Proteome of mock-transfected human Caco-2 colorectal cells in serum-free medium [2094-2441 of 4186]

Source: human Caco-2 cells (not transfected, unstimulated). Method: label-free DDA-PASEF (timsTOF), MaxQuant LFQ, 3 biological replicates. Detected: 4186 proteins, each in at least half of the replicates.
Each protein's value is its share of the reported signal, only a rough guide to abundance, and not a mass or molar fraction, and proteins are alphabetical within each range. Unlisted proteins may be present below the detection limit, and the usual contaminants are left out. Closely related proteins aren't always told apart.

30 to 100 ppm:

| gene | accession | protein |
| --- | --- | --- |
| ABHD11 | Q8NFV4 | sn-1-specific diacylglycerol lipase ABHD11 |
| ABRAXAS2 | Q15018 | BRISC complex subunit Abraxas 2 |
| ACAP2 | Q15057 | Arf-GAP with coiled-coil, ANK repeat and PH domain-containing protein 2 |
| ACOX1 | Q15067 | Peroxisomal acyl-coenzyme A oxidase 1 |
| AGL | P35573 | Glycogen debranching enzyme |
| AK1 | P00568 | Adenylate kinase isoenzyme 1 |
| ALDH4A1 | P30038 | Delta-1-pyrroline-5-carboxylate dehydrogenase, mitochondrial |
| ALKBH5 | Q6P6C2 | RNA demethylase ALKBH5 |
| AMPD2 | Q01433 | AMP deaminase 2 |
| ANAPC7 | Q9UJX3 | Anaphase-promoting complex subunit 7 |
| APPL1 | Q9UKG1 | DCC-interacting protein 13-alpha |
| ARHGAP17 | Q68EM7 | Rho GTPase-activating protein 17 |
| ARHGAP35 | Q9NRY4 | Rho GTPase-activating protein 35 |
| ARMC6 | Q6NXE6 | Armadillo repeat-containing protein 6 |
| ASCC1 | Q8N9N2 | Activating signal cointegrator 1 complex subunit 1 |
| ASCC3 | Q8N3C0 | Activating signal cointegrator 1 complex subunit 3 |
| ATE1 | O95260 | Arginyl-tRNA--protein transferase 1 |
| ATG3 | Q9NT62 | Ubiquitin-like-conjugating enzyme ATG3 |
| ATG9A | Q7Z3C6 | Autophagy-related protein 9A |
| ATP5F1C | P36542 | ATP synthase F(1) complex subunit gamma, mitochondrial |
| ATP5MF | P56134 | ATP synthase F(0) complex subunit f, mitochondrial |
| ATP5MK | Q96IX5 | ATP synthase F(0) complex subunit k, mitochondrial |
| ATP5PD | O75947 | ATP synthase peripheral stalk subunit d, mitochondrial |
| ATP6AP1 | Q15904 | V-type proton ATPase subunit S1 |
| ATXN2 | Q99700 | Ataxin-2 |
| BAG2 | O95816 | BAG family molecular chaperone regulator 2 |
| BCAS2 | O75934 | Pre-mRNA-splicing factor SPF27 |
| BCKDHA | P12694 | 2-oxoisovalerate dehydrogenase subunit alpha, mitochondrial |
| BICC1 | Q9H694 | Protein bicaudal C homolog 1 |
| BID | P55957 | BH3-interacting domain death agonist |
| BRCC3 | P46736 | Lys-63-specific deubiquitinase BRCC36 |
| BRIX1 | Q8TDN6 | Ribosome biogenesis protein BRX1 homolog |
| BRK1 | Q8WUW1 | Protein BRICK1 |
| BUD31 | P41223 | Protein BUD31 homolog |
| CA13 | Q8N1Q1 | Carbonic anhydrase 13 |
| CAB39L | Q9H9S4 | Calcium-binding protein 39-like |
| CAMK2G | Q13555 | Calcium/calmodulin-dependent protein kinase type II subunit gamma |
| CAMSAP3 | Q9P1Y5 | Calmodulin-regulated spectrin-associated protein 3 |
| CASP3 | P42574 | Caspase-3 |
| CASP6 | P55212 | Caspase-6 |
| CBS | P35520 | Cystathionine beta-synthase |
| CBX5 | P45973 | Chromobox protein homolog 5 |
| CC2D1A | Q6P1N0 | Coiled-coil and C2 domain-containing protein 1A |
| CCDC134 | Q9H6E4 | Coiled-coil domain-containing protein 134 |
| CDC40 | O60508 | Pre-mRNA-processing factor 17 |
| CFAP58 | Q5T655 | Cilia- and flagella-associated protein 58 |
| CFH | P08603 | Complement factor H |
| CHERP | Q8IWX8 | Calcium homeostasis endoplasmic reticulum protein |
| CHMP4A | Q9BY43 | Charged multivesicular body protein 4a |
| CHRAC1 | Q9NRG0 | Chromatin accessibility complex protein 1 |
| CHTOP | Q9Y3Y2 | Chromatin target of PRMT1 protein |
| CISD2 | Q8N5K1 | CDGSH iron-sulfur domain-containing protein 2 |
| CLASP1 | Q7Z460 | CLIP-associating protein 1 |
| CMAS | Q8NFW8 | N-acylneuraminate cytidylyltransferase |
| CNOT7 | Q9UIV1 | CCR4-NOT transcription complex subunit 7 |
| COA4 | Q9NYJ1 | Cytochrome c oxidase assembly factor 4 homolog, mitochondrial |
| COQ5 | Q5HYK3 | 2-methoxy-6-polyprenyl-1,4-benzoquinol methylase, mitochondrial |
| COQ8A | Q8NI60 | Atypical kinase COQ8A, mitochondrial |
| COQ9 | O75208 | Ubiquinone biosynthesis protein COQ9, mitochondrial |
| CPSF3 | Q9UKF6 | Cleavage and polyadenylation specificity factor subunit 3 |
| CPT2 | P23786 | Carnitine O-palmitoyltransferase 2, mitochondrial |
| CRYBG2 | Q8N1P7 | Beta/gamma crystallin domain-containing protein 2 |
| CTBP1 | Q13363 | C-terminal-binding protein 1 |
| CTPS2 | Q9NRF8 | CTP synthase 2 |
| CTR9 | Q6PD62 | RNA polymerase-associated protein CTR9 homolog |
| CWF19L1 | Q69YN2 | CWF19-like protein 1 |
| DAB2 | P98082 | Disabled homolog 2 |
| DAP3 | P51398 | Small ribosomal subunit protein mS29 |
| DDX20 | Q9UHI6 | Probable ATP-dependent RNA helicase DDX20 |
| DDX27 | Q96GQ7 | Probable ATP-dependent RNA helicase DDX27 |
| DDX56 | Q9NY93 | Probable ATP-dependent RNA helicase DDX56 |
| DHRS7B | Q6IAN0 | Dehydrogenase/reductase SDR family member 7B |
| DHX16 | O60231 | Pre-mRNA-splicing factor ATP-dependent RNA helicase DHX16 |
| DHX38 | Q92620 | Pre-mRNA-splicing factor ATP-dependent RNA helicase PRP16 |
| DIDO1 | Q9BTC0 | Death-inducer obliterator 1 |
| DIP2B | Q9P265 | Disco-interacting protein 2 homolog B |
| DNAJC10 | Q8IXB1 | DnaJ homolog subfamily C member 10 |
| DPP9 | Q86TI2 | Dipeptidyl peptidase 9 |
| DUS2 | Q9NX74 | tRNA-dihydrouridine(20) synthase [NAD(P)+]-like |
| EBNA1BP2 | Q99848 | Probable rRNA-processing protein EBP2 |
| ECI2 | O75521 | Enoyl-CoA delta isomerase 2 |
| EED | O75530 | Polycomb protein EED |
| EHBP1 | Q8NDI1 | EH domain-binding protein 1 |
| EHHADH | Q08426 | Peroxisomal bifunctional enzyme |
| EIF1AD | Q8N9N8 | Probable RNA-binding protein EIF1AD |
| ELOVL1 | Q9BW60 | Very long chain fatty acid elongase 1 |
| ELOVL5 | Q9NYP7 | Very long chain fatty acid elongase 5 |
| ELP1 | O95163 | Elongator complex protein 1 |
| EMC2 | Q15006 | ER membrane protein complex subunit 2 |
| EMC3 | Q9P0I2 | ER membrane protein complex subunit 3 |
| ENAH | Q8N8S7 | Protein enabled homolog |
| ENDOG | Q14249 | Endonuclease G, mitochondrial |
| ENSA | O43768 | Alpha-endosulfine |
| EPS8L1 | Q8TE68 | Epidermal growth factor receptor kinase substrate 8-like protein 1 |
| ESRP1 | Q6NXG1 | Epithelial splicing regulatory protein 1 |
| ESYT2 | A0FGR8 | Extended synaptotagmin-2 |
| EXOC2 | Q96KP1 | Exocyst complex component 2 |
| EXOC7 | Q9UPT5 | Exocyst complex component 7 |
| EXOSC1 | Q9Y3B2 | Exosome complex component CSL4 |
| FAF1 | Q9UNN5 | FAS-associated factor 1 |
| FAM118A | Q9NWS6 | Protein FAM118A |
| FAM136A | Q96C01 | Protein FAM136A |
| FASTKD5 | Q7L8L6 | FAST kinase domain-containing protein 5, mitochondrial |
| FBXL12 | Q9NXK8 | F-box/LRR-repeat protein 12 |
| FDXR | P22570 | NADPH:adrenodoxin oxidoreductase, mitochondrial |
| FKBP2 | P26885 | Peptidyl-prolyl cis-trans isomerase FKBP2 |
| FKBP5 | Q13451 | Peptidyl-prolyl cis-trans isomerase FKBP5 |
| FKBP8 | Q14318 | Peptidyl-prolyl cis-trans isomerase FKBP8 |
| FKBP9 | O95302 | Peptidyl-prolyl cis-trans isomerase FKBP9 |
| FOXA1 | P55317 | Hepatocyte nuclear factor 3-alpha |
| FXR1 | P51114 | RNA-binding protein FXR1 |
| GALNT6 | Q8NCL4 | Polypeptide N-acetylgalactosaminyltransferase 6 |
| GAN | Q9H2C0 | Gigaxonin |
| GID8 | Q9NWU2 | Glucose-induced degradation protein 8 homolog |
| GIGYF2 | Q6Y7W6 | GRB10-interacting GYF protein 2 |
| GIPC1 | O14908 | PDZ domain-containing protein GIPC1 |
| GLA | P06280 | Alpha-galactosidase A |
| GMPPA | Q96IJ6 | Mannose-1-phosphate guanylyltransferase regulatory subunit alpha |
| GNAI3 | P08754 | Guanine nucleotide-binding protein G(i) subunit alpha-3 |
| GOPC | Q9HD26 | Golgi-associated PDZ and coiled-coil motif-containing protein |
| GOSR2 | O14653 | Golgi SNAP receptor complex member 2 |
| GPRC5A | Q8NFJ5 | Retinoic acid-induced protein 3 |
| GPX4 | P36969 | Phospholipid hydroperoxide glutathione peroxidase GPX4 |
| GRB7 | Q14451 | Growth factor receptor-bound protein 7 |
| GRIPAP1 | Q4V328 | GRIP1-associated protein 1 |
| GSK3A | P49840 | Glycogen synthase kinase-3 alpha |
| GSK3B | P49841 | Glycogen synthase kinase-3 beta |
| GTF3C4 | Q9UKN8 | General transcription factor 3C polypeptide 4 |
| GTF3C5 | Q9Y5Q8 | General transcription factor 3C polypeptide 5 |
| HACD2 | Q6Y1H2 | Very-long-chain (3R)-3-hydroxyacyl-CoA dehydratase 2 |
| HACL1 | Q9UJ83 | 2-hydroxyacyl-CoA lyase 1 |
| HINT2 | Q9BX68 | Adenosine 5'-monophosphoramidase HINT2 |
| HIP1R | O75146 | Huntingtin-interacting protein 1-related protein |
| HOOK3 | Q86VS8 | Protein Hook homolog 3 |
| HS2ST1 | Q7LGA3 | Heparan sulfate 2-O-sulfotransferase 1 |
| HTT | P42858 | Huntingtin |
| IBA57 | Q5T440 | Iron-sulfur cluster assembly factor IBA57, mitochondrial |
| IGF2R | P11717 | Cation-independent mannose-6-phosphate receptor |
| ILKAP | Q9H0C8 | Integrin-linked kinase-associated serine/threonine phosphatase 2C |
| IPO8 | O15397 | Importin-8 |
| IRF2BP1 | Q8IU81 | Interferon regulatory factor 2-binding protein 1 |
| IRF3 | Q14653 | Interferon regulatory factor 3 |
| ITGB1 | P05556 | Integrin beta-1 |
| IVD | P26440 | Isovaleryl-CoA dehydrogenase, mitochondrial |
| KIF11 | P52732 | Kinesin-like protein KIF11 |
| KIF13B | Q9NQT8 | Kinesin-like protein KIF13B |
| KIF2C | Q99661 | Kinesin-like protein KIF2C |
| KLHDC4 | Q8TBB5 | Kelch domain-containing protein 4 |
| KTN1 | Q86UP2 | Kinectin |
| LACTB2 | Q53H82 | Endoribonuclease LACTB2 |
| LAMTOR3 | Q9UHA4 | Ragulator complex protein LAMTOR3 |
| LIG3 | P49916 | DNA ligase 3 |
| LLPH | Q9BRT6 | Protein LLP homolog |
| LNPEP | Q9UIQ6 | Leucyl-cystinyl aminopeptidase |
| LPCAT3 | Q6P1A2 | Lysophospholipid acyltransferase 5 |
| LRRFIP2 | Q9Y608 | Leucine-rich repeat flightless-interacting protein 2 |
| LYPLA1 | O75608 | Acyl-protein thioesterase 1 |
| LYPLA2 | O95372 | Acyl-protein thioesterase 2 |
| MACROD1 | Q9BQ69 | ADP-ribose glycohydrolase MACROD1 |
| MAGT1 | Q9H0U3 | Dolichyl-diphosphooligosaccharide--protein glycosyltransferase subunit MAGT1 |
| MAN2B1 | O00754 | Lysosomal alpha-mannosidase |
| MAP4K4 | O95819 | Mitogen-activated protein kinase kinase kinase kinase 4 |
| MAP7 | Q14244 | Ensconsin |
| MAPK13 | O15264 | Mitogen-activated protein kinase 13 |
| MAT2B | Q9NZL9 | Methionine adenosyltransferase 2 subunit beta |
| MBD3 | O95983 | Methyl-CpG-binding domain protein 3 |
| MBOAT7 | Q96N66 | Membrane-bound acylglycerophosphatidylinositol O-acyltransferase MBOAT7 |
| ME2 | P23368 | NAD-dependent malic enzyme, mitochondrial |
| MEMO1 | Q9Y316 | Protein MEMO1 |
| METTL2B | Q6P1Q9 | tRNA N(3)-cytidine methyltransferase METTL2B |
| MGME1 | Q9BQP7 | Mitochondrial genome maintenance exonuclease 1 |
| MIA3 | Q5JRA6 | Transport and Golgi organization protein 1 homolog |
| MICALL1 | Q8N3F8 | MICAL-like protein 1 |
| MICU2 | Q8IYU8 | Calcium uptake protein 2, mitochondrial |
| MIX23 | Q4VC31 | Protein MIX23 |
| MORF4L1 | Q9UBU8 | Mortality factor 4-like protein 1 |
| MOV10 | Q9HCE1 | Helicase MOV-10 |
| MPI | P34949 | Mannose-6-phosphate isomerase |
| MRPS9 | P82933 | Small ribosomal subunit protein uS9m |
| MSI2 | Q96DH6 | RNA-binding protein Musashi homolog 2 |
| MTARC1 | Q5VT66 | Mitochondrial amidoxime-reducing component 1 |
| MYO18A | Q92614 | Unconventional myosin-XVIIIa |
| MYO1D | O94832 | Unconventional myosin-Id |
| MYO1E | Q12965 | Unconventional myosin-Ie |
| NAPG | Q99747 | Gamma-soluble NSF attachment protein |
| NAPRT | Q6XQN6 | Nicotinate phosphoribosyltransferase |
| NCAPD3 | P42695 | Condensin-2 complex subunit D3 |
| NDUFS1 | P28331 | NADH-ubiquinone oxidoreductase 75 kDa subunit, mitochondrial |
| NDUFV1 | P49821 | NADH dehydrogenase [ubiquinone] flavoprotein 1, mitochondrial |
| NFKB1 | P19838 | Nuclear factor NF-kappa-B p105 subunit |
| NLN | Q9BYT8 | Neurolysin, mitochondrial |
| NQO2 | P16083 | Ribosyldihydronicotinamide dehydrogenase [quinone] |
| NUBP1 | P53384 | Cytosolic Fe-S cluster assembly factor NUBP1 |
| NUDT15 | Q9NV35 | Nucleotide triphosphate diphosphatase NUDT15 |
| NUP153 | P49790 | Nuclear pore complex protein Nup153 |
| NUP188 | Q5SRE5 | Nucleoporin NUP188 |
| NUP214 | P35658 | Nuclear pore complex protein Nup214 |
| NXF1 | Q9UBU9 | Nuclear RNA export factor 1 |
| ORMDL3 | Q8N138 | ORM1-like protein 3 |
| OSBPL2 | Q9H1P3 | Oxysterol-binding protein-related protein 2 |
| PAIP1 | Q9H074 | Polyadenylate-binding protein-interacting protein 1 |
| PAK4 | O96013 | Serine/threonine-protein kinase PAK 4 |
| PAPOLA | P51003 | Poly(A) polymerase alpha |
| PARVA | Q9NVD7 | Alpha-parvin |
| PBK | Q96KB5 | Lymphokine-activated killer T-cell-originated protein kinase |
| PC | P11498 | Pyruvate carboxylase, mitochondrial |
| PDCD6 | O75340 | Programmed cell death protein 6 |
| PDS5B | Q9NTI5 | Sister chromatid cohesion protein PDS5 homolog B |
| PEX19 | P40855 | Peroxisomal biogenesis factor 19 |
| PFDN1 | O60925 | Prefoldin subunit 1 |
| PHB1 | P35232 | Prohibitin 1 |
| PHF10 | Q8WUB8 | PHD finger protein 10 |
| PIGK | Q92643 | GPI-anchor transamidase |
| PIN4 | Q9Y237 | Peptidyl-prolyl cis-trans isomerase NIMA-interacting 4 |
| PLCG1 | P19174 | 1-phosphatidylinositol 4,5-bisphosphate phosphodiesterase gamma-1 |
| PLK1 | P53350 | Serine/threonine-protein kinase PLK1 |
| PLS1 | Q14651 | Plastin-1 |
| PNKP | Q96T60 | Bifunctional polynucleotide phosphatase/kinase |
| PNO1 | Q9NRX1 | RNA-binding protein PNO1 |
| POLR1C | O15160 | DNA-directed RNA polymerases I and III subunit RPAC1 |
| POLR1G | O15446 | DNA-directed RNA polymerase I subunit RPA34 |
| POLR2B | P30876 | DNA-directed RNA polymerase II subunit RPB2 |
| POP1 | Q99575 | Ribonucleases P/MRP protein subunit POP1 |
| POP7 | O75817 | Ribonuclease P protein subunit p20 |
| POU2F1 | P14859 | POU domain, class 2, transcription factor 1 |
| PPFIBP1 | Q86W92 | Liprin-beta-1 |
| PPFIBP2 | Q8ND30 | Liprin-beta-2 |
| PPM1B | O75688 | Protein phosphatase 1B |
| PPM1H | Q9ULR3 | Protein phosphatase 1H |
| PPP1CC | P36873 | Serine/threonine-protein phosphatase PP1-gamma catalytic subunit |
| PPP1R10 | Q96QC0 | Serine/threonine-protein phosphatase 1 regulatory subunit 10 |
| PPP1R12A | O14974 | Protein phosphatase 1 regulatory subunit 12A |
| PPP6R2 | O75170 | Serine/threonine-protein phosphatase 6 regulatory subunit 2 |
| PQBP1 | O60828 | Polyglutamine-binding protein 1 |
| PROSER2 | Q86WR7 | Proline and serine-rich protein 2 |
| PRPF31 | Q8WWY3 | U4/U6 small nuclear ribonucleoprotein Prp31 |
| PRPF4 | O43172 | U4/U6 small nuclear ribonucleoprotein Prp4 |
| PRPS1 | P60891 | Ribose-phosphate pyrophosphokinase 1 |
| PRRC2A | P48634 | Protein PRRC2A |
| PTER | Q96BW5 | N-acetyltaurine hydrolase |
| PTPN2 | P17706 | Tyrosine-protein phosphatase non-receptor type 2 |
| PUM1 | Q14671 | Pumilio homolog 1 |
| PWP1 | Q13610 | Periodic tryptophan protein 1 homolog |
| RAB13 | P51153 | Ras-related protein Rab-13 |
| RAB25 | P57735 | Ras-related protein Rab-25 |
| RAB5A | P20339 | Ras-related protein Rab-5A |
| RAPH1 | Q70E73 | Ras-associated and pleckstrin homology domains-containing protein 1 |
| RBM10 | P98175 | RNA-binding protein 10 |
| RBM17 | Q96I25 | Splicing factor 45 |
| RBM42 | Q9BTD8 | RNA-binding protein 42 |
| RCC1L | Q96I51 | RCC1-like G exchanging factor-like protein |
| RFC3 | P40938 | Replication factor C subunit 3 |
| RNASEH2C | Q8TDP1 | Ribonuclease H2 subunit C |
| RNF121 | Q9H920 | E3 ubiquitin ligase RNF121 |
| RNF20 | Q5VTR2 | E3 ubiquitin-protein ligase BRE1A |
| RPAP3 | Q9H6T3 | RNA polymerase II-associated protein 3 |
| RPE | Q96AT9 | Ribulose-phosphate 3-epimerase |
| RPS27L | Q71UM5 | Ribosomal protein eS27-like |
| RRP12 | Q5JTH9 | RRP12-like protein |
| RTF2 | Q9BY42 | Replication termination factor 2 |
| SAAL1 | Q96ER3 | Protein SAAL1 |
| SAP30BP | Q9UHR5 | SAP30-binding protein |
| SARG | Q9BW04 | Specifically androgen-regulated gene protein |
| SCAMP4 | Q969E2 | Secretory carrier-associated membrane protein 4 |
| SDCBP | O00560 | Syntenin-1 |
| SDF2 | Q99470 | Stromal cell-derived factor 2 |
| SDF2L1 | Q9HCN8 | Stromal cell-derived factor 2-like protein 1 |
| SDHAF2 | Q9NX18 | Succinate dehydrogenase assembly factor 2, mitochondrial |
| SEC11A | P67812 | Signal peptidase complex catalytic subunit SEC11A |
| SEL1L | Q9UBV2 | Protein sel-1 homolog 1 |
| SELENOI | Q9C0D9 | Ethanolaminephosphotransferase 1 |
| SETD3 | Q86TU7 | Actin-histidine N-methyltransferase |
| SF3B4 | Q15427 | Splicing factor 3B subunit 4 |
| SHANK2 | Q9UPX8 | SH3 and multiple ankyrin repeat domains protein 2 |
| SHPK | Q9UHJ6 | Sedoheptulokinase |
| SIGMAR1 | Q99720 | Sigma non-opioid intracellular receptor 1 |
| SIRT5 | Q9NXA8 | NAD-dependent protein deacylase sirtuin-5, mitochondrial |
| SKIC2 | Q15477 | Superkiller complex protein 2 |
| SKIC3 | Q6PGP7 | Superkiller complex protein 3 |
| SLC16A1 | P53985 | Monocarboxylate transporter 1 |
| SLC37A4 | O43826 | Glucose-6-phosphate exchanger SLC37A4 |
| SMARCAD1 | Q9H4L7 | SWI/SNF-related matrix-associated actin-dependent regulator of chromatin subfamily A containing DEAD/H box 1 |
| SMARCC2 | Q8TAQ2 | SWI/SNF complex subunit SMARCC2 |
| SMARCD2 | Q92925 | SWI/SNF-related matrix-associated actin-dependent regulator of chromatin subfamily D member 2 |
| SMN1 | Q16637 | Survival motor neuron protein |
| SMTN | P53814 | Smoothelin |
| SMU1 | Q2TAY7 | WD40 repeat-containing protein SMU1 |
| SNF8 | Q96H20 | Vacuolar-sorting protein SNF8 |
| SNRNP40 | Q96DI7 | U5 small nuclear ribonucleoprotein 40 kDa protein |
| SNTB1 | Q13884 | Beta-1-syntrophin |
| SNX12 | Q9UMY4 | Sorting nexin-12 |
| SNX17 | Q15036 | Sorting nexin-17 |
| SPAG5 | Q96R06 | Sperm-associated antigen 5 |
| SPDL1 | Q96EA4 | Protein Spindly |
| SQLE | Q14534 | Squalene monooxygenase |
| SRP19 | P09132 | Signal recognition particle 19 kDa protein |
| SRSF5 | Q13243 | Serine/arginine-rich splicing factor 5 |
| SRSF9 | Q13242 | Serine/arginine-rich splicing factor 9 |
| STIM1 | Q13586 | Stromal interaction molecule 1 |
| STK26 | Q9P289 | Serine/threonine-protein kinase 26 |
| STRN | O43815 | Striatin |
| STRN4 | Q9NRL3 | Striatin-4 |
| TBC1D15 | Q8TC07 | TBC1 domain family member 15 |
| TBCD | Q9BTW9 | Tubulin-specific chaperone D |
| TFCP2 | Q12800 | Alpha-globin transcription factor CP2 |
| THOC2 | Q8NI27 | THO complex subunit 2 |
| THUMPD3 | Q9BV44 | tRNA (guanine(6)-N(2))-methyltransferase THUMP3 |
| TK1 | P04183 | Thymidine kinase, cytosolic |
| TLN2 | Q9Y4G6 | Talin-2 |
| TMED1 | Q13445 | Transmembrane emp24 domain-containing protein 1 |
| TMED3 | Q9Y3Q3 | Transmembrane emp24 domain-containing protein 3 |
| TMED4 | Q7Z7H5 | Transmembrane emp24 domain-containing protein 4 |
| TMEM109 | Q9BVC6 | Voltage-gated monoatomic cation channel TMEM109 |
| TMEM41B | Q5BJD5 | Transmembrane protein 41B |
| TMT1B | Q6UX53 | Thiol S-methyltransferase TMT1B |
| TOX4/TOX3 | O94842 | TOX high mobility group box family member 4 |
| TP53BP2 | Q13625 | Apoptosis-stimulating of p53 protein 2 |
| TRAPPC3 | O43617 | Trafficking protein particle complex subunit 3 |
| TRMT1 | Q9NXH9 | tRNA (guanine(26)-N(2))-dimethyltransferase |
| TRMT1L | Q7Z2T5 | tRNA (guanine(27)-N(2))-dimethyltransferase |
| TRMT61A | Q96FX7 | tRNA (adenine(58)-N(1))-methyltransferase catalytic subunit TRMT61A |
| TSG101 | Q99816 | Tumor susceptibility gene 101 protein |
| TTC9C | Q8N5M4 | Tetratricopeptide repeat protein 9C |
| TXN2 | Q99757 | Thioredoxin, mitochondrial |
| TXNDC9 | O14530 | Thioredoxin domain-containing protein 9 |
| UBE2E2/UBE2E1 | Q96LR5 | Ubiquitin-conjugating enzyme E2 E2 |
| UBE2O | Q9C0C9 | (E3-independent) E2 ubiquitin-conjugating enzyme |
| UBE2Q1 | Q7Z7E8 | Ubiquitin-conjugating enzyme E2 Q1 |
| UBL4A | P11441 | Ubiquitin-like protein 4A |
| UBQLN4 | Q9NRR5 | Ubiquilin-4 |
| UBR5 | O95071 | E3 ubiquitin-protein ligase UBR5 |
| UBXN7 | O94888 | UBX domain-containing protein 7 |
| UFC1 | Q9Y3C8 | Ubiquitin-fold modifier-conjugating enzyme 1 |
| UFD1 | Q92890 | Ubiquitin recognition factor in ER-associated degradation protein 1 |
| UQCC1 | Q9NVA1 | Ubiquinol-cytochrome c reductase complex assembly factor 1 |
| USP47 | Q96K76 | Ubiquitin carboxyl-terminal hydrolase 47 |
| UXS1 | Q8NBZ7 | UDP-glucuronic acid decarboxylase 1 |
| VBP1 | P61758 | Prefoldin subunit 3 |
| VMP1 | Q96GC9 | Vacuole membrane protein 1 |
| VPS29 | Q9UBQ0 | Vacuolar protein sorting-associated protein 29 |
| VPS36 | Q86VN1 | Vacuolar protein-sorting-associated protein 36 |
| VTI1B | Q9UEU0 | Vesicle transport through interaction with t-SNAREs homolog 1B |
| WASHC2A/WASHC2C | Q641Q2 | WASH complex subunit 2A |
| WDHD1 | O75717 | WD repeat and HMG-box DNA-binding protein 1 |
| XRCC1 | P18887 | DNA repair protein XRCC1 |
| ZBTB8OS | Q8IWT0 | Protein archease |
| ZGPAT | Q8N5A5 | Zinc finger CCCH-type with G patch domain-containing protein |
| ZRANB2 | O95218 | Zinc finger Ran-binding domain-containing protein 2 |